== Largest versus middle-sized size-exclusion subpopulations of human cardiac progenitor cell small extracellular vesicles (1 to 216 of 432) ==

Small extracellular vesicles from cultured human cardiac progenitor cells were collected from serum-free conditioned medium. They were fractionated by size-exclusion chromatography into pools of decreasing particle size. The largest pool is compared here with the middle-sized pool.

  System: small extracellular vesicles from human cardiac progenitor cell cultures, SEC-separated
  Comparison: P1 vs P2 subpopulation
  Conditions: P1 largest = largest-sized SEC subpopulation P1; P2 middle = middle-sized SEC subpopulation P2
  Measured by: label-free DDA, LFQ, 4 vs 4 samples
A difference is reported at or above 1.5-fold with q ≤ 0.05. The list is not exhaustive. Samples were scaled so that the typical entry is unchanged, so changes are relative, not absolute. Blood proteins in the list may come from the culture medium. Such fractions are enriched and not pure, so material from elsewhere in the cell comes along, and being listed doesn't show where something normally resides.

Of 758 proteins tested, 207 were higher and 225 lower in “P1 largest” than in “P2 middle”.

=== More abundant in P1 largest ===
Myristoylated alanine-rich C-kinase substrate (MARCKS): 77x, 4/4 agree; Large neutral amino acids transporter small subunit 1 (SLC7A5): 28x, 4/4 agree; Ubiquitin carboxyl-terminal hydrolase isozyme L1 (UCHL1): 17x, 4/4 agree; Plasma membrane calcium-transporting ATPase 4 (ATP2B4): 15x, 4/4 agree; Thymosin beta-4 (TMSB4X): 14x, 4/4 agree; Zinc transporter ZIP10 (SLC39A10): 14x, 4/4 agree; Epidermal growth factor receptor (EGFR): 13x, 4/4 agree; SLIT-ROBO Rho GTPase-activating protein 2 (SRGAP2): 12x, 4/4 agree; Brain acid soluble protein 1 (BASP1): 12x, 4/4 agree; Monocarboxylate transporter 1 (SLC16A1): 11x, 4/4 agree; Thymosin beta-10 (TMSB10): 10x, 4/4 agree; Tyrosine-protein kinase JAK1 (JAK1): 9.8x, 4/4 agree; Receptor-type tyrosine-protein phosphatase eta (PTPRJ): 9.4x, 4/4 agree; Plexin-D1 (PLXND1): 9.3x, 4/4 agree; Neuroblast differentiation-associated protein AHNAK (AHNAK): 9.2x, 4/4 agree; SH3 domain-binding protein 4 (SH3BP4): 8.7x, 4/4 agree; Plexin-A1 (PLXNA1): 7.8x, 4/4 agree; Unconventional myosin-Ic (MYO1C): 7.7x, 4/4 agree; Receptor-type tyrosine-protein phosphatase alpha (PTPRA): 7.6x, 4/4 agree; 14-3-3 protein epsilon (YWHAE): 7.5x, 4/4 agree; Protein lin-7 homolog C (LIN7C): 6.8x, 4/4 agree; Radixin (RDX): 6.3x, 4/4 agree; 14-3-3 protein beta/alpha (YWHAB): 5.7x, 4/4 agree; Membrane cofactor protein (CD46): 5.6x, 4/4 agree; Translationally-controlled tumor protein (TPT1): 5.5x, 4/4 agree; Ras-related C3 botulinum toxin substrate 2 (RAC2): 5.5x, 4/4 agree; Nucleoside diphosphate kinase B (NME2/NME2P1): 5.5x, 4/4 agree; Destrin (DSTN): 5.4x, 4/4 agree; CD151 antigen (CD151): 5.4x, 4/4 agree.
Coxsackievirus and adenovirus receptor (CXADR): 5.4x, 4/4 agree; HLA class I histocompatibility antigen, A alpha chain (HLA-A): 5.3x, 4/4 agree; Receptor-type tyrosine-protein phosphatase kappa (PTPRK): 5.3x, 4/4 agree; CD99 antigen (CD99): 5.2x, 4/4 agree; Guanine nucleotide-binding protein G(s) subunit alpha isoforms XLas (GNAS): 5.2x, 4/4 agree; Glucose-6-phosphate isomerase (GPI): 5.1x, 4/4 agree; Alpha-soluble NSF attachment protein (NAPA): 5x, 4/4 agree; Profilin-1 (PFN1): 4.9x, 4/4 agree; Calmodulin-3 (CALM3/CALM2/CALM1): 4.9x, 4/4 agree; Basigin (BSG): 4.8x, 4/4 agree; Macrophage migration inhibitory factor (MIF): 4.8x, 4/4 agree; Cofilin-1 (CFL1): 4.7x, 4/4 agree; Phosphoglycerate mutase 1 (PGAM1/PGAM2): 4.6x, 4/4 agree; Annexin A2 (ANXA2/ANXA2P2): 4.6x, 4/4 agree; Sodium/potassium-transporting ATPase subunit alpha-1 (ATP1A1): 4.5x, 4/4 agree; 14-3-3 protein zeta/delta (YWHAZ): 4.5x, 4/4 agree; Synaptosomal-associated protein 23 (SNAP23): 4.4x, 4/4 agree; Zinc transporter ZIP6 (SLC39A6): 4.4x, 4/4 agree; Ras-related protein Rab-11B (RAB11B/RAB11A): 4.2x, 4/4 agree; Eukaryotic translation initiation factor 5A-1 (EIF5A/EIF5AL1/EIF5A2): 4.2x, 4/4 agree; Triosephosphate isomerase (TPI1): 4.2x, 4/4 agree; Plastin-3 (PLS3): 4.2x, 4/4 agree; CD59 glycoprotein (CD59): 4.1x, 4/4 agree; Nectin-2 (NECTIN2): 4.1x, 4/4 agree; Syntaxin-binding protein 3 (STXBP3): 4.1x, 4/4 agree; Annexin A5 (ANXA5): 4.1x, 4/4 agree; Long-chain-fatty-acid--CoA ligase 4 (ACSL4): 4.1x, 4/4 agree; Fascin (FSCN1): 4.1x, 4/4 agree; Catenin delta-1 (CTNND1): 4.1x, 4/4 agree.
Thioredoxin (TXN): 4x, 4/4 agree; Integrin alpha-11 (ITGA11): 4x, 4/4 agree; Inactive tyrosine-protein kinase 7 (PTK7): 4x, 4/4 agree; Alpha-enolase (ENO1): 4x, 4/4 agree; Ras-related protein Rab-13 (RAB13): 4x, 4/4 agree; Rho-related GTP-binding protein RhoC (RHOC): 3.9x, 4/4 agree; Guanine nucleotide-binding protein G(i) subunit alpha-2 (GNAI2): 3.9x, 4/4 agree; Guanine nucleotide-binding protein G(I)/G(S)/G(O) subunit gamma-12 (GNG12): 3.9x, 4/4 agree; Syntaxin-binding protein 2 (STXBP2): 3.9x, 4/4 agree; Sodium/potassium-transporting ATPase subunit beta-3 (ATP1B3): 3.9x, 4/4 agree; Fructose-bisphosphate aldolase A (ALDOA): 3.9x, 4/4 agree; 14-3-3 protein eta (YWHAH): 3.8x, 4/4 agree; Plexin-B2 (PLXNB2): 3.8x, 4/4 agree; FERM, ARHGEF and pleckstrin domain-containing protein 1 (FARP1): 3.8x, 4/4 agree; Rab GDP dissociation inhibitor beta (GDI2): 3.8x, 4/4 agree; Annexin A1 (ANXA1): 3.6x, 4/4 agree; Inorganic pyrophosphatase (PPA1): 3.6x, 4/4 agree; Rho GDP-dissociation inhibitor 2 (ARHGDIB): 3.6x, 4/4 agree; Guanine nucleotide-binding protein G(q) subunit alpha (GNAQ): 3.6x, 4/4 agree; Palmitoyltransferase ZDHHC5 (ZDHHC5): 3.6x, 4/4 agree; SH3 domain-binding glutamic acid-rich-like protein 3 (SH3BGRL3): 3.6x, 4/4 agree; Melanotransferrin (MELTF): 3.6x, 4/4 agree; Guanine nucleotide-binding protein G(I)/G(S)/G(T) subunit beta-1 (GNB1): 3.5x, 4/4 agree; Raftlin (RFTN1): 3.5x, 4/4 agree; Chloride intracellular channel protein 4 (CLIC4): 3.4x, 4/4 agree; Guanine nucleotide-binding protein G(I)/G(S)/G(T) subunit beta-2 (GNB2): 3.4x, 4/4 agree; Chloride intracellular channel protein 1 (CLIC1): 3.3x, 4/4 agree; Moesin (MSN): 3.3x, 4/4 agree; Tropomyosin alpha-4 chain (TPM4): 3.3x, 4/4 agree.
Guanine nucleotide-binding protein subunit alpha-13 (GNA13): 3.3x, 4/4 agree; 14-3-3 protein gamma (YWHAG): 3.2x, 4/4 agree; Galectin-1 (LGALS1): 3.2x, 4/4 agree; WD repeat-containing protein 1 (WDR1): 3.2x, 4/4 agree; 14-3-3 protein theta (YWHAQ): 3.2x, 4/4 agree; 2',3'-cyclic-nucleotide 3'-phosphodiesterase (CNP): 3.2x, 4/4 agree; Stomatin (STOM): 3.2x, 4/4 agree; Solute carrier family 12 member 2 (SLC12A2): 3.1x, 4/4 agree; Gap junction alpha-1 protein (GJA1): 3.1x, 4/4 agree; Annexin A6 (ANXA6): 3.1x, 4/4 agree; Filamin-C (FLNC): 3.1x, 4/4 agree; PDZ domain-containing protein GIPC1 (GIPC1): 3x, 4/4 agree; Ezrin (EZR): 3x, 4/4 agree; Ras-related C3 botulinum toxin substrate 1 (RAC1/RAC3): 3x, 4/4 agree; Rho GDP-dissociation inhibitor 1 (ARHGDIA): 3x, 4/4 agree; GTPase HRas (HRAS): 3x, 4/4 agree.

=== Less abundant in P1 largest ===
Serglycin (SRGN): 530x, 4/4 agree; Laminin subunit alpha-5 (LAMA5): 460x, 4/4 agree; Laminin subunit alpha-4 (LAMA4): 410x, 4/4 agree; Nidogen-1 (NID1): 220x, 4/4 agree; Agrin (AGRN): 210x, 4/4 agree; Nidogen-2 (NID2): 200x, 4/4 agree; Laminin subunit beta-1 (LAMB1): 150x, 4/4 agree; Macrophage colony-stimulating factor 1 (CSF1): 150x, 3/3 agree; Laminin subunit beta-2 (LAMB2): 140x, 3/3 agree; Laminin subunit gamma-1 (LAMC1): 140x, 4/4 agree; Collagen alpha-1(III) chain (COL3A1): 100x, 4/4 agree; Collagen alpha-1(V) chain (COL5A1): 65x, 4/4 agree; Galectin-3-binding protein (LGALS3BP): 64x, 4/4 agree; Collagen alpha-1(I) chain (COL1A1): 61x, 4/4 agree; Collagen alpha-2(I) chain (COL1A2): 49x, 4/4 agree; Basement membrane-specific heparan sulfate proteoglycan core protein (HSPG2): 45x, 4/4 agree; Collagen alpha-1(XII) chain (COL12A1): 28x, 4/4 agree; von Willebrand factor A domain-containing protein 1 (VWA1): 27x, 2/2 agree; Histone H2A type 1-C (H2AC6/H2AC25/H2AC4): 19x, 4/4 agree; Tumor susceptibility gene 101 protein (TSG101): 16x, 4/4 agree; Collagen alpha-2(V) chain (COL5A2): 15x, 4/4 agree; MAM domain-containing protein 2 (MAMDC2): 12x, 2/2 agree; Histone H4 (H4C1): 12x, 4/4 agree; Tenascin (TNC): 12x, 4/4 agree; Vacuolar protein sorting-associated protein 37B (VPS37B): 12x, 4/4 agree; Lysyl oxidase homolog 2 (LOXL2): 11x, 4/4 agree; Syndecan-4 (SDC4): 10x, 2/2 agree; Bromodomain and WD repeat-containing protein 1 (BRWD1): 10x, 3/3 agree; BMP-binding endothelial regulator protein (BMPER): 10x, 4/4 agree; A disintegrin and metalloproteinase with thrombospondin motifs 12 (ADAMTS12): 10x, 4/4 agree.
Amyloid-beta precursor protein (APP): 9.9x, 4/4 agree; Phospholipid scramblase 3 (PLSCR3): 9.8x, 4/4 agree; Spectrin alpha chain, non-erythrocytic 1 (SPTAN1): 9.5x, 4/4 agree; Multivesicular body subunit 12B (MVB12B): 9.4x, 2/2 agree; Glypican-1 (GPC1): 8.7x, 4/4 agree; Collagen alpha-2(VI) chain (COL6A2): 8.5x, 4/4 agree; Multivesicular body subunit 12A (MVB12A): 7.5x, 4/4 agree; Collagen alpha-1(VI) chain (COL6A1): 7.4x, 4/4 agree; Syntenin-1 (SDCBP): 7.4x, 4/4 agree; Soluble scavenger receptor cysteine-rich domain-containing protein SSC5D (SSC5D): 7x, 4/4 agree; Fibronectin (FN1): 6.9x, 4/4 agree; Barrier-to-autointegration factor (BANF1): 6.8x, 4/4 agree; Prolow-density lipoprotein receptor-related protein 1 (LRP1): 6.8x, 4/4 agree; Vacuolar protein-sorting-associated protein 25 (VPS25): 6.7x, 3/3 agree; Leucine-rich repeat-containing protein 17 (LRRC17): 6.5x, 4/4 agree; EMILIN-1 (EMILIN1): 6.5x, 4/4 agree; Scavenger receptor cysteine-rich domain-containing protein DMBT1 (DMBT1): 6.1x, 4/4 agree; Programmed cell death 6-interacting protein (PDCD6IP): 5.8x, 4/4 agree; Arrestin domain-containing protein 1 (ARRDC1): 5.8x, 2/2 agree; Collagen alpha-3(VI) chain (COL6A3): 5.6x, 4/4 agree; Vacuolar protein sorting-associated protein 28 homolog (VPS28): 5.6x, 4/4 agree; Major vault protein (MVP): 5.3x, 4/4 agree; Collagen alpha-1(IV) chain (COL4A1): 4.9x, 4/4 agree; Lysosome-associated membrane glycoprotein 2 (LAMP2): 4.8x, 3/3 agree; Procollagen-lysine,2-oxoglutarate 5-dioxygenase 1 (PLOD1): 4.8x, 4/4 agree; Flotillin-1 (FLOT1): 4.8x, 4/4 agree; Calcium-transporting ATPase type 2C member 1 (ATP2C1): 4.8x, 4/4 agree; Multifunctional procollagen lysine hydroxylase and glycosyltransferase LH3 (PLOD3): 4.6x, 4/4 agree; Programmed cell death protein 6 (PDCD6): 4.3x, 4/4 agree; Vacuolar protein-sorting-associated protein 36 (VPS36): 3.9x, 3/3 agree.
Biglycan (BGN): 3.9x, 4/4 agree; Serine protease 23 (PRSS23): 3.7x, 4/4 agree; Vacuolar protein sorting-associated protein 37C (VPS37C): 3.6x, 4/4 agree; Large ribosomal subunit protein eL27 (RPL27): 3.4x, 2/2 agree; X-ray repair cross-complementing protein 6 (XRCC6): 3.3x, 4/4 agree; Protein tweety homolog 3 (TTYH3): 3.3x, 4/4 agree; Peflin (PEF1): 3.3x, 4/4 agree; TOM1-like protein 1 (TOM1L1): 3.2x, 3/3 agree; Spectrin beta chain, non-erythrocytic 1 (SPTBN1): 3.2x, 4/4 agree; E3 ubiquitin-protein ligase NEDD4 (NEDD4): 3.2x, 4/4 agree; Tetraspanin-5 (TSPAN5): 3.2x, 4/4 agree; Flotillin-2 (FLOT2): 3.1x, 4/4 agree; GMP synthase [glutamine-hydrolyzing] (GMPS): 3x, 4/4 agree; Pituitary tumor-transforming gene 1 protein-interacting protein (PTTG1IP): 3x, 4/4 agree; Cell surface hyaluronidase CEMIP2 (CEMIP2): 3x, 4/4 agree; BRO1 domain-containing protein BROX (BROX): 2.9x, 4/4 agree; Tetraspanin-6 (TSPAN6): 2.9x, 4/4 agree; Sushi repeat-containing protein SRPX2 (SRPX2): 2.9x, 4/4 agree; Procollagen-lysine,2-oxoglutarate 5-dioxygenase 2 (PLOD2): 2.8x, 4/4 agree; Hypoxia up-regulated protein 1 (HYOU1): 2.8x, 4/4 agree; Integral membrane protein 2B (ITM2B): 2.7x, 4/4 agree; NPC intracellular cholesterol transporter 1 (NPC1): 2.7x, 2/2 agree; CD9 antigen (CD9): 2.7x, 4/4 agree; Myc target protein 1 (MYCT1): 2.7x, 4/4 agree; Toll-interacting protein (TOLLIP): 2.7x, 4/4 agree; Small ribosomal subunit protein eS24 (RPS24): 2.7x, 4/4 agree; Dynamin-1-like protein (DNM1L): 2.6x, 4/4 agree; UDP-glucuronic acid decarboxylase 1 (UXS1): 2.6x, 2/2 agree; CD63 antigen (CD63): 2.6x, 4/4 agree; Sorting nexin-33 (SNX33): 2.6x, 2/2 agree.
Serpin H1 (SERPINH1): 2.6x, 4/4 agree; Fibulin-2 (FBLN2): 2.5x, 4/4 agree; Beta-1,4-galactosyltransferase 1 (B4GALT1): 2.5x, 4/4 agree; Serine protease HTRA3 (HTRA3): 2.4x, 4/4 agree; Large ribosomal subunit protein eL15 (RPL15): 2.4x, 4/4 agree; Renin receptor (ATP6AP2): 2.4x, 4/4 agree; C-X-C motif chemokine 6 (CXCL6): 2.4x, 4/4 agree; Large ribosomal subunit protein eL20 (RPL18A): 2.4x, 4/4 agree; Coatomer subunit gamma-1 (COPG1): 2.4x, 4/4 agree; Protein arginine N-methyltransferase 1 (PRMT1): 2.4x, 2/2 agree; Thrombospondin-2 (THBS2): 2.4x, 4/4 agree; ADP-ribosylation factor-like protein 8B (ARL8B/ARL8A): 2.4x, 4/4 agree.

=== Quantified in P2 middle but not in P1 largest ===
Laminin subunit alpha-1 (LAMA1): 4/4 replicates; Sushi, von Willebrand factor type A, EGF and pentraxin domain-containing protein 1 (SVEP1): 4/4 replicates; von Willebrand factor (VWF): 4/4 replicates; Early endosome antigen 1 (EEA1): 4/4 replicates; A disintegrin and metalloproteinase with thrombospondin motifs 7 (ADAMTS7): 4/4 replicates; Tubulointerstitial nephritis antigen-like (TINAGL1): 4/4 replicates; Transmembrane protein 106B (TMEM106B): 4/4 replicates; Reelin (RELN): 4/4 replicates; Pleckstrin homology domain-containing family B member 2 (PLEKHB2): 4/4 replicates; Large ribosomal subunit protein eL33 (RPL35A): 4/4 replicates; A disintegrin and metalloproteinase with thrombospondin motifs 3 (ADAMTS3): 4/4 replicates.

The largest pool is enriched in plasma-membrane and cortical proteins such as MARCKS, BASP1, SLC7A5, EGFR, CD151, CD46, CD59 and the thymosins. The middle pool carries basement-membrane proteins, fibrillar collagens, histones and ESCRT components such as TSG101 and VPS37B. The very large folds may partly reflect proteins close to the detection limit in one of the two pools.